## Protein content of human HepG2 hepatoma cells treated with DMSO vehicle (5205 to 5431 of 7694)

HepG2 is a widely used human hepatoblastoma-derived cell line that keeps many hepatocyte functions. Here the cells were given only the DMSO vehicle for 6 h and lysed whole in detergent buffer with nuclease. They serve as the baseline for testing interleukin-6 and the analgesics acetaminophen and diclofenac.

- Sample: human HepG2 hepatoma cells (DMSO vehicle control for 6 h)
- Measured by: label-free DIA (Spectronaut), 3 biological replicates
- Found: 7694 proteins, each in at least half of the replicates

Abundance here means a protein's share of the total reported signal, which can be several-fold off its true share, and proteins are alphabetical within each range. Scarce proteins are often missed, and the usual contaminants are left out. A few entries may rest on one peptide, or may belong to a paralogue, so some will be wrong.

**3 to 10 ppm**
- ACTR6 [Q9GZN1]
- AGAP3 [Q96P47]
- AIF1L [Q9BQI0]
- ALKBH1 [Q13686]
- ANKRD46 [Q86W74]
- ANKZF1 [Q9H8Y5]
- ARRDC1 [Q8N5I2]
- ASB3 [Q9Y575]
- ATG2A [Q2TAZ0]
- BCAS3 [Q9H6U6]
- BICD2 [Q8TD16]
- BLOC1S1 [P78537]
- BLOC1S2 [Q6QNY1]
- BRMS1L [Q5PSV4]
- BUB1B [O60566]
- C19orf47 [Q8N9M1]
- CABIN1 [Q9Y6J0]
- CASC3 [O15234]
- CASP10 [Q92851]
- CCDC174 [Q6PII3]
- CHN2 [P52757]
- CHST14 [Q8NCH0]
- CIZ1 [Q9ULV3]
- CKS2 [P33552]
- CLCN2 [P51788]
- CNNM4 [Q6P4Q7]
- CNOT10 [Q9H9A5]
- COA5 [Q86WW8]
- COMMD10 [Q9Y6G5]
- COQ7 [Q99807]
- COX19 [Q49B96]
- CREG1 [O75629]
- CRLF1 [O75462]
- CRLF3 [Q8IUI8]
- CRYZL1 [O95825]
- CSNK1G2 [P78368]
- CTIF [O43310]
- CWF19L2 [Q2TBE0]
- CYP4F12 [Q9HCS2]
- DCP2 [Q8IU60]
- DDA1 [Q9BW61]
- DDHD1 [Q8NEL9]
- DDO [Q99489]
- DENND4C [Q5VZ89]
- DHRS13 [Q6UX07]
- DHRSX [Q8N5I4]
- DNAJB4 [Q9UDY4]
- DSC2 [Q02487]
- DSCC1 [Q9BVC3]
- DSN1 [Q9H410]
- DTNB [O60941]
- EFNA1 [P20827]
- ENOSF1 [Q7L5Y1]
- EOGT [Q5NDL2]
- ERGIC2 [Q96RQ1]
- ETNK2 [Q9NVF9]
- EYA3 [Q99504]
- FAM117B [Q6P1L5]
- FAM83H [Q6ZRV2]
- FEZ2 [Q9UHY8]
- FIGNL1 [Q6PIW4]
- FILIP1L [Q4L180]
- FOXO1 [Q12778]
- FRK [P42685]
- GIT2 [Q14161]
- GM2A [P17900]
- GNAZ [P19086]
- GTF2A2 [P52657]
- GXYLT1 [Q4G148]
- HEBP2 [Q9Y5Z4]
- HEPACAM [Q14CZ8]
- ING2 [Q9H160]
- INTS10 [Q9NVR2]
- INTS6 [Q9UL03]
- KATNB1 [Q9BVA0]
- KDM3A [Q9Y4C1]
- KDM4A [O75164]
- KDM5C [P41229]
- KDM8 [Q8N371]
- KDSR [Q06136]
- KIAA0586 [Q9BVV6]
- KIF27 [Q86VH2]
- KLHDC2 [Q9Y2U9]
- KRIT1 [O00522]
- L3MBTL2 [Q969R5]
- LGALS2 [P05162]
- LGALS3 [P17931]
- LIMD2 [Q9BT23]
- LRP4 [O75096]
- LRRC8D [Q7L1W4]
- LRSAM1 [Q6UWE0]
- LYRM7 [Q5U5X0]
- LZTFL1 [Q9NQ48]
- MAEA [Q7L5Y9]
- MASTL [Q96GX5]
- MAU2 [Q9Y6X3]
- MCAM [P43121]
- MED15 [Q96RN5]
- MED25 [Q71SY5]
- MGAT4A [Q9UM21]
- MICU1 [Q9BPX6]
- MICU2 [Q8IYU8]
- MPV17L [Q2QL34]
- MPZ [P25189]
- MTO1 [Q9Y2Z2]
- MVB12B [Q9H7P6]
- MYCBP2 [O75592]
- MYO9B [Q13459]
- NAA16 [Q6N069]
- NCDN [Q9UBB6]
- NDRG2 [Q9UN36]
- NEDD4 [P46934]
- NFRKB [Q6P4R8]
- NFU1 [Q9UMS0]
- NFYA [P23511]
- NMRAL1 [Q9HBL8]
- NSMCE1 [Q8WV22]
- NSUN6 [Q8TEA1]
- NUDT15 [Q9NV35]
- NUF2 [Q9BZD4]
- OIP5 [O43482]
- ORC5 [O43913]
- ORM2 [P19652]
- OSGEPL1 [Q9H4B0]
- OTC [P00480]
- OTUD6B [Q8N6M0]
- OTUD7B [Q6GQQ9]
- OXNAD1 [Q96HP4]
- PALS1 [Q8N3R9]
- PANK2 [Q9BZ23]
- PAXIP1 [Q6ZW49]
- PBX2 [P40425]
- PDP2 [Q9P2J9]
- PEDS1 [A5PLL7]
- PFDN5 [Q99471]
- PHLDB1 [Q86UU1]
- PIAS4 [Q8N2W9]
- PIH1D1 [Q9NWS0]
- PIK3R1 [P27986]
- PIP5K1A [Q99755]
- PLD1 [Q13393]
- PMM1 [Q92871]
- PNPLA2 [Q96AD5]
- POLA2 [Q14181]
- POLR1F [Q3B726]
- POMGNT1 [Q8WZA1]
- PPP1R12C [Q9BZL4]
- PPP1R9A [Q9ULJ8]
- PPP1R9B [Q96SB3]
- PPP2R5A [Q15172]
- PPTC7 [Q8NI37]
- PRKAA2 [P54646]
- PRKACB [P22694]
- PRKCZ [Q05513]
- PRMT6 [Q96LA8]
- PRMT7 [Q9NVM4]
- PTAR1 [Q7Z6K3]
- PTPMT1 [Q8WUK0]
- R3HCC1L [Q7Z5L2]
- RAD23A [P54725]
- RALGPS2 [Q86X27]
- RCCD1 [A6NED2]
- RERE [Q9P2R6]
- RFLNB [Q8N5W9]
- RFX1 [P22670]
- RNASEH1 [O60930]
- RNASET2 [O00584]
- RP9 [Q8TA86]
- RSPRY1 [Q96DX4]
- SELENOS [Q9BQE4]
- SF3B5 [Q9BWJ5]
- SFN [P31947]
- SH2B1 [Q9NRF2]
- SIRPA [P78324]
- SLC47A1 [Q96FL8]
- SMIM10L1 [P0DMW3]
- SNX33 [Q8WV41]
- SOAT2 [O75908]
- SORL1 [Q92673]
- SPINDOC [Q9BUA3]
- SPRY4 [Q9C004]
- SRA1 [Q9HD15]
- SSH3 [Q8TE77]
- SUN1 [O94901]
- SVBP [Q8N300]
- SYF2 [O95926]
- SYNE3 [Q6ZMZ3]
- SYNRG [Q9UMZ2]
- TADA3 [O75528]
- TAF1 [P21675]
- TAF11 [Q15544]
- TARBP1 [Q13395]
- TASP1 [Q9H6P5]
- TCEAL1 [Q15170]
- TCN1 [P20061]
- TDP1 [Q9NUW8]
- THEM4 [Q5T1C6]
- THOC7 [Q6I9Y2]
- TNFAIP3 [P21580]
- TNRC6B [Q9UPQ9]
- TRIM4 [Q9C037]
- TRIOBP [Q9H2D6]
- TSC1 [Q92574]
- TUBB4A [P04350]
- TUT7 [Q5VYS8]
- UACA [Q9BZF9]
- UBA52 [P62987]
- UBE2G1 [P62253]
- UBE2S [Q16763]
- UGGT2 [Q9NYU1]
- UNK [Q9C0B0]
- UQCC3 [Q6UW78]
- USP40 [Q9NVE5]
- WASHC3 [Q9Y3C0]
- WDCP [Q9H6R7]
- WDR37 [Q9Y2I8]
- WDR45B [Q5MNZ6]
- WWOX [Q9NZC7]
- XIAP [P98170]
- ZBTB11 [O95625]
- ZCCHC10 [Q8TBK6]
- ZDHHC13 [Q8IUH4]
- ZDHHC17 [Q8IUH5]
- ZDHHC5 [Q9C0B5]
- ZFX [P17010]
- ZNF384 [Q8TF68]
- ZNF592 [Q92610]